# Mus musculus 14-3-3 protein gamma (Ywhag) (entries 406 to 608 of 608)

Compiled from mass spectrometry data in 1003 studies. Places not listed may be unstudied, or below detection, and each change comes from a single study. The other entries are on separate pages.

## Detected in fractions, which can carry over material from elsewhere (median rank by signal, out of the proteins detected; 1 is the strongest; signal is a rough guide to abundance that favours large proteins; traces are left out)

- striatum, crude synaptosomes	#57 of 830 (1 study)
- primary neurons, culture medium	#43 of 470 (1 study)
- spinal cord, insoluble fraction	#120 of 3800 (1 study)
- bone marrow neutrophils, neutrophil extracellular traps	#140 of 4600 (1 study)
- cultured cancer cell lines, extracellular vesicles	#74 of 1400 (1 study)
- brain and spinal cord, myelin	#140 of 4400 (1 study)
- hippocampus, P2 membrane fraction	#110 of 2900 (1 study)
- synaptosomes	#100 of 2300 (2 studies, 84 to 120)
- small intestinal epithelial cells, cytosol	#160 of 4900 (1 study)
- brain, amyloid plaques	#57 of 610 (1 study)
- brain, mitochondria	#120 of 2400 (3 studies, 110 to 170)
- 9091 pancreatic cancer cells, culture medium	#130 of 2700 (1 study)
- hippocampus, plaque penumbra 1	#48 of 360 (1 study)
- brain microvessels, microvascular fragments	#240 of 9100 (1 study)
- hepatocytes, culture medium	#95 of 1400 (1 study)
- bone marrow, cytoplasm	#230 of 7300 (1 study)
- liver, post-nuclear supernatant	#170 of 3800 (1 study)
- skeletal muscle, cytosol	#110 of 1500 (1 study)
- brain, extracellular vesicles	#120 of 1700 (4 studies, 59 to 160)
- mouse embryonic fibroblasts, extracellular vesicles	#56 of 380 (1 study)
- embryonic stem cells, cytosol	#170 of 3300 (1 study)
- brain endothelial cells, culture medium	#130 of 2000 (1 study)
- liver, membranes	#180 of 3500 (1 study)
- hippocampus, senile plaques	#48 of 250 (1 study)
- C2C12 cells, cytoplasm	#250 of 6900 (1 study)
- hippocampus, plaque penumbra 2	#64 of 440 (1 study)
- 67NR cells, extracellular vesicles	#70 of 510 (1 study)
- embryonic fibroblasts, membranes	#190 of 3700 (1 study)
- K7M2 cells, extracellular vesicles	#87 of 700 (1 study)
- MH-S cells, extracellular vesicles	#220 of 4300 (1 study)
- brain, synaptoneurosomes	#220 of 4300 (1 study)
- 3T3-J2 fibroblasts, culture medium	#110 of 1100 (1 study)
- C2C12 myotubes, culture medium	#120 of 1200 (1 study)
- blood serum, LDL	#68 of 400 (1 study)
- cerebellum, synaptic membranes	#190 of 3000 (1 study)
- striatum, extracellular vesicles	#98 of 790 (1 study)
- skeletal muscle, myofibrillar fraction	#110 of 1100 (1 study)
- cerebellar neurons, axons	#120 of 1100 (1 study)
- hepatic stellate cells, cytosol	#210 of 3100 (1 study)
- gastrocnemius muscle, soluble fraction	#250 of 4300 (1 study)
- sciatic nerve, myelin	#120 of 1000 (1 study)
- brain, myelin	#140 of 1300 (2 studies, 67 to 220)
- retina, membranes	#250 of 4200 (1 study)
- cerebral cortex, synaptoneurosomes	#290 of 5500 (2 studies, 100 to 480)
- lung, nuclear extract	#340 of 7400 (1 study)
- RAW264.7 cells, extracellular vesicles	#120 of 930 (1 study)
- RAW264.7 cells, culture medium	#100 of 680 (1 study)
- spleen macrophages, culture medium	#67 of 280 (1 study)
- stem cells, chromatin	#270 of 4300 (1 study)
- mast cell intracellular traps, secretome	#87 of 440 (1 study)
- mast cells, secretome	#78 of 340 (1 study)
- Melan-A cells, extracellular vesicles	#120 of 830 (1 study)
- Tm1 cells, culture medium	#130 of 940 (1 study)
- pancreatic stellate cells, culture medium	#70 of 260 (1 study)
- embryonic stem cells, mitotic chromosomes	#240 of 3100 (1 study)
- cytotoxic T cells, culture medium	#140 of 1000 (1 study)
- 8661 pancreatic cancer cells, culture medium	#220 of 2600 (1 study)
- brain, membranes	#260 of 3700 (4 studies, 54 to 500)
- 4T1 cells, small extracellular vesicles	#250 of 3300 (2 studies, 150 to 350)
- Melan-a cells, culture medium	#130 of 850 (1 study)
- lung, soluble fraction	#200 of 1900 (1 study)
- MIN6 cells, culture medium	#150 of 1100 (1 study)
- lung, insoluble fraction	#200 of 2000 (1 study)
- T-cell blasts, T-cell immunological synaptosomes	#270 of 3300 (1 study)
- hippocampus, FACS-sorted mossy fiber synaptosomes	#240 of 2400 (1 study)
- striatum, synaptic mitochondria	#160 of 1000 (1 study)
- dermal fibroblasts, culture medium	#170 of 1200 (2 studies, 130 to 210)
- prefrontal cortex, synaptic membranes	#290 of 3100 (1 study)
- Neuro-2a cells, soluble fraction	#190 of 1300 (1 study)
- B16-F10 cells, extracellular vesicles	#200 of 1400 (2 studies, 97 to 310)
- Neuro-2a cells, insoluble fraction	#150 of 800 (1 study)
- hippocampus, synaptic membranes	#300 of 2900 (1 study)
- blood serum, VLDL	#180 of 960 (1 study)
- 4T1 cells, extracellular vesicles	#200 of 1100 (1 study)
- J774 macrophages, light membranes	#330 of 3100 (1 study)
- GT1-7 cells, mitochondria	#350 of 3400 (1 study)
- T-cell blasts, exosomes	#340 of 3100 (1 study)
- striatum, synaptic membranes	#320 of 2700 (2 studies, 100 to 530)
- heart, membranes	#380 of 3800 (2 studies, 340 to 430)
- cortical neurons, membranes	#290 of 2100 (1 study)
- brown adipose tissue, mitochondria	#220 of 1200 (3 studies, 180 to 800)
- TKE2 cells, extracellular vesicles	#220 of 1200 (1 study)
- liver, nucleus	#340 of 2800 (1 study)
- pancreas, soluble fraction	#410 of 4000 (1 study)
- lung, extracellular vesicles	#350 of 2600 (1 study)
- triceps brachii muscle, soluble fraction	#180 of 720 (1 study)
- forebrain, integral membranes	#310 of 1900 (1 study)
- brain endothelial cells, extracellular vesicles	#500 of 4900 (1 study)
- bone marrow-derived macrophages, extracellular vesicles	#210 of 830 (1 study)
- dental epithelium, cytoplasm	#200 of 790 (1 study)
- bone marrow, membranes	#680 of 8500 (1 study)
- mesothelial cells, cytosol	#490 of 4200 (1 study)
- bone marrow-derived dendritic cells, phagosomes	#360 of 2300 (1 study)
- dermal microvascular endothelial cells, extracellular vesicles	#440 of 3300 (1 study)
- RAW264.7 cells, phagosomes	#410 of 2800 (1 study)
- B16-F1R2 cells, extracellular vesicles	#310 of 1500 (1 study)
- tail tendon, soluble fraction	#410 of 2600 (1 study)
- liver, cytoplasm	#650 of 6600 (1 study)
- reprogrammed hepatocytes, culture medium	#340 of 1700 (1 study)
- cytotoxic T cells, extracellular vesicles	#340 of 1500 (1 study)
- epiblast stem cells, chromatin	#550 of 4000 (1 study)
- B16-F1 cells, extracellular vesicles	#330 of 1500 (1 study)
- MIN6 cells, extracellular vesicles	#280 of 1100 (1 study)
- embryonic stem cells, acid-extracted histones	#300 of 1200 (1 study)
- kidney, nuclear extract	#750 of 7200 (1 study)
- small intestinal epithelial cells, membranes	#720 of 6400 (1 study)
- dental epithelium, nucleus	#400 of 2000 (1 study)
- brain, pericentric heterochromatin	#490 of 2800 (1 study)
- tail tendon, high salt/SDS extract	#320 of 1100 (1 study)
- GT1-7 cells, light organelle pellet	#560 of 3500 (1 study)
- embryonic stem cells, nucleus	#620 of 4200 (3 studies, 100 to 760)
- liver, mitochondria	#500 of 2700 (1 study)
- embryonic stem cells, nuclear extract	#550 of 3200 (2 studies, 320 to 790)
- macrophages, ribosomes	#370 of 1400 (1 study)
- lung, integral membranes	#470 of 2200 (1 study)
- skeletal muscle, insoluble fraction	#440 of 1800 (1 study)
- MC38 cells, culture medium	#470 of 1800 (1 study)
- heart, decellularized extracellular matrix	#580 of 2600 (1 study)
- liver, nuclear extract	#920 of 6500 (1 study)
- early differentiated embryonic stem cells, chromatin	#800 of 4200 (1 study)
- pluripotent stem cells, chromatin	#950 of 5600 (1 study)
- primary hepatocytes, insoluble fraction	#620 of 2200 (1 study)
- spleen, integral membranes	#630 of 2200 (1 study)
- primary hepatocytes, culture medium	#720 of 2900 (1 study)
- neocortex, 80S ribosomes	#670 of 2200 (1 study)
- embryonic stem cells, chromatin	#960 of 3900 (4 studies, 790 to 1000)
- primary myoblasts, cytoplasm	#1000 of 3800 (1 study)
- C2C12 cells, nucleus	#1300 of 5800 (1 study)

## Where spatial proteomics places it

- cytosol	RAW264.7 cells
- cytoplasm	liver

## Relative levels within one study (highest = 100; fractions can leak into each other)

- right ventricle 100, left ventricle 93, right atrium 52, left atrium 48
- telencephalon 100, cerebellum 83, skeletal muscle 45, spleen 42, down to kidney 26
- brain 100, liver 23, kidney 15
- lung 100, spleen 70, thymus 12, kidney 12
- late 1-cell embryo 100, 4-cell embryo 98, late 2-cell embryo 92, morula 92, down to blastocyst 30
- brain nucleus 100, liver nucleus 21, brain pericentric heterochromatin 9, liver pericentric heterochromatin 3
- brain 100, kidney 22, liver 21
- gonadal adipose tissue 100, subcutaneous white adipose tissue 99, skeletal muscle 85, brain 83, down to small intestine 14
- sciatic nerve 100, dorsal spinal cord 87, dorsal root ganglion 67, paw skin 14
- fractions of neural stem cells: cytosol 100, whole 54, nucleus 15
- fractions of 4T1 cells: large extracellular vesicles 100, blebbisomes 89, motile vesicles 61, 2800 g pellet 40, down to small extracellular vesicles 38

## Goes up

- anti-CD40 (40 h) vs naive [B cells purified from lymph nodes of adult C57BL/6 mice]: 1.5x (n=3)
- anti-CD40 + IL-4 (40 h) vs naive [B cells purified from lymph nodes of adult C57BL/6 mice]: 1.6x (n=3)
- anti-IgM + anti-CD40 + IL-4 (40 h) vs naive [B cells purified from lymph nodes of adult C57BL/6 mice]: 1.5x (n=3)
- anti-IgM + IL-4 (40 h) vs naive [B cells purified from lymph nodes of adult C57BL/6 mice]: 1.8x (n=3)
- Stab1 knockout vs Stab1 wild type, both on ApoE knockout background [blood plasma of ApoE knockout mice]: 2.6x (n=5)
- 12 days after Trypanosoma brucei brucei infection vs before infection, in haptoglobin-knockout mice [blood plasma of haptoglobin-knockout mice]: 1.8x (n=3)
- cold (6 °C) for 7 days vs thermoneutrality (30 °C) [crude mitochondrial fraction from brown adipose tissue of adult mice]: 1.6x (n=3)
- A30P alpha-synuclein transgenic vs wild type, at 18 months of age [cerebrospinal fluid of mice]: 8.8x (n=6)
- 18 months vs 3 months of age, A30P transgenic [cerebrospinal fluid of mice]: 50x (n=6)
- heterozygous Chchd10 mutant knock-in vs wild type [heart tissue of mice]: 1.4x (n=4)
- hepatocyte-specific HyD-LIR-Venus expression (Alb-Cre) vs HyD-LIR flox/flox control without Cre [livers of 5-week-old HyD-LIR flox/flox mice]: 1.6x
- IL-4 and IL-33 vs untreated [cultured primary mouse mast cells]: 1.6x (n=4)
- IgE, IL-4 and IL-33 vs untreated [cultured primary mouse mast cells]: 2.2x (n=4)
- lean-mouse adipocyte EVs (ultracentrifugation) vs vehicle [SILAC heavy-labelled mouse MIN6 insulinoma cells]: 1.7x (n=4)
- obese-mouse adipocyte EVs (ultracentrifugation) vs vehicle [SILAC heavy-labelled mouse MIN6 insulinoma cells]: 2x (n=4)
- E15.5 vs E14 [neocortex lysate of CD-1 mice]: 1.6x (n=3)
- E17 vs E15.5 [polysome fraction from neocortex of CD-1 mice]: 1.8x (n=3)
- postnatal day 5 vs day 2 [oocytes isolated from mouse ovaries]: 2.6x (n=6)
- 14-week-old vs 4-week-old females [paw skin (dermis and epidermis) of C57BL/6J mice]: 1.6x (n=4)
- NHWD870 (4 mg/kg, 3 weeks) vs untreated [testis of six-week-old male C57 mice]: 1.5x (n=3)

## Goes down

- Lactobacillus reuteri lysate vs untreated, day 8 of differentiation [3T3-L1 adipocytes differentiated in culture]: 1.8x (n=4)
- blastocyst vs full-grown oocyte [blastocysts from C57BL/6J female x PWK/PhJ male mice, cultured in vitro from 8-cell embryos vs full-grown oocytes of C57BL/6J female mice]: 4.8x (n=2)
- Fa2h knockout vs wild type, at 13 months of age [myelin purified from brains of mice]: 1.4x (n=3)
- Zbed6 knockout vs wild type [C2C12 mouse myoblast cells]: 1.6x
- DSS colitis day 80 vs healthy [decellularized extracellular matrix of colon from mice]: 3.4x (n=5)
- wild-type C. rodentium-attached cells (6 dpi) vs uninfected [EpCAM+ colonic epithelial cells sorted from distal colon of C57BL/6 mice]: 1.9x (n=3)
- CRM12 C. rodentium-attached cells (6 dpi) vs uninfected [EpCAM+ colonic epithelial cells sorted from distal colon of C57BL/6 mice]: 1.9x (n=3)
- C. rodentium-attached vs non-attached cells, CRM12 infection at 6 dpi [EpCAM+ colonic epithelial cells sorted from distal colon of C57BL/6 mice]: 1.5x (n=3)
- CYLD-deficient vs wild-type, day 3 of reprogramming [mouse embryonic fibroblasts and early iPSC colonies during reprogramming with Yamanaka factors]: 1.8x (n=3)
- CYLD-deficient vs wild-type, day 4 of reprogramming [mouse embryonic fibroblasts and early iPSC colonies during reprogramming with Yamanaka factors]: 2.5x (n=3)
- RAPIDASH eluate vs sucrose cushion pellet [ribosome-associated proteins enriched by RAPIDASH from mouse E14 embryonic stem cells vs ribosome-containing sucrose cushion pellet from mouse E14 embryonic stem cells]: 1.5x (n=3)
- 4 weeks high-fat diet then 4 weeks chow vs 8 weeks regular chow [epididymal visceral white adipose tissue of mice]: 1.9x (n=5)
- COX10 knockout vs wild type [gastrocnemius muscle of adult male mice]: 1.5x (n=3)
- 120 h vs 0 h [mouse embryonic stem cell-derived gastruloids]: 1.7x (n=3)
- Polrmt knockout vs control [Percoll-purified mitochondria from hearts of mice]: 1.9x (n=9)
- wild-type Citrobacter rodentium infection vs uninfected [intestinal epithelial cells isolated from the colon of mice]: 1.7x (n=2)
- Ba-EVs (periodontitis model) vs control EVs [extracellular vesicles from mouse macrophage cultures]: 1.4x (n=3)
- 4F mini-oocytes (day 21) vs in vivo fully grown oocytes [oocyte-like cells (mini-oocytes) induced in culture from mouse embryonic stem cells vs fully grown oocytes collected from ovaries of mice]: 5x (n=3)
- 8F mini-oocytes (day 21) vs in vivo fully grown oocytes [oocyte-like cells (mini-oocytes) induced in culture from mouse embryonic stem cells vs fully grown oocytes collected from ovaries of mice]: 3.1x (n=3)
- old vs young [back skin of mice]: 2.1x (n=4)
- zygotene vs leptotene spermatocytes [sorted male germ cells from mouse testis]: 2.1x (n=3)

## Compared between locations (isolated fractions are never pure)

- MoVes vs small EVs [extracellular vesicles from mouse 4T1 breast cancer cells]: 1.8x higher (n=3)
- MoVes vs large EVs [extracellular vesicles from mouse 4T1 breast cancer cells]: 1.9x lower (n=3)
- isolated brain endothelial cells vs full brain tissue [Mus musculus]: 7.5x lower (n=4)
- BFP-positive vs reporter-negative cells [FACS-sorted cells from mouse embryonic stem cell-derived gastruloids]: 1.5x higher (n=3)
- kidney vs brain [Mus musculus]: 6.9x lower (n=2)
- kidney vs brain [Mus musculus]: 4.6x lower (n=2)
- left atrium vs left ventricle [heart tissue of mice]: 1.9x lower (n=3)
- liver vs brain [Mus musculus]: 4.3x lower (n=2)
- liver vs brain [Mus musculus]: 4.8x lower (n=2)
- lung vs kidney [Mus musculus]: 6.5x higher (n=3)
- lung vs liver, ZT7 [Mus musculus nuclear extract]: 2.7x higher (n=3)
- nucleus vs whole cell input [mouse neural stem cells]: 3.5x lower (n=4)
- nucleus vs cytosol [mouse neural stem cells]: 6.6x lower (n=4)
- right atrium vs right ventricle [heart tissue of mice]: 1.6x lower (n=3)
- epithelial cell-enriched fraction vs whole jejunum tissue [Mus musculus]: 1.9x lower (n=9)
- TIS vs parental cell lysate [Mus musculus T-cell blasts]: 3.5x higher (n=3)
- exosomes vs parental cell lysate [Mus musculus T-cell blasts]: 3.8x higher (n=3)
- TIS vs parental cell lysate [Mus musculus T-cell blasts]: 3.6x higher (n=3)
- exosomes vs parental cell lysate [Mus musculus T-cell blasts]: 2.6x higher (n=3)
- thymus vs spleen [Mus musculus]: 6.6x lower (n=3)

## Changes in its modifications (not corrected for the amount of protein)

- S71 phosphorylation (P61982): human ULK1 re-expression vs vector control, both starved in HBSS [ULK1/ULK2 double knockout mouse embryonic fibroblasts]: 6.2x higher (n=5)